Ganglioside GM2 activator isoform X2 (Gm2a) in Mesocricetus auratus

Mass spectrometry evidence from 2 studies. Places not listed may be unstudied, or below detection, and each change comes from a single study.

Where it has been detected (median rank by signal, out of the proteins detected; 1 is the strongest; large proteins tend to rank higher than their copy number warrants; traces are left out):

• inferior colliculus  no. 2200 of 5000 (1 study)
• BHK-21 cells  no. 2600 of 7000 (1 study)

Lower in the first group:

• 4 °C cold exposure vs 37 °C, in hamster BHK-21 fibroblast cells: 1.5-fold (n=4)